## Magnesium transporter MgtE (mgtE) in Staphylococcus aureus [A0A0H2XF27]

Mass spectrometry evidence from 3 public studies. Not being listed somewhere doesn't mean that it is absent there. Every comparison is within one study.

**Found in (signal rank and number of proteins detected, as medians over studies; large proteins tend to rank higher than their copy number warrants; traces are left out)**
* cultured cells: #1300 of 1900 (2 studies)

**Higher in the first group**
* Staphylococcus aureus JE2 (MRSA) cultures grown on agar; growth on bovine serum vs growth on BHI: quantified only in Serum (n=5)

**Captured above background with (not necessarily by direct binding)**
* Staphylococcus aureus USA300 Lac (JE2) cells, UV-irradiated, biotin-clicked and streptavidin-enriched; 6 µM L15 probe vs DMSO: 2.4x (n=4)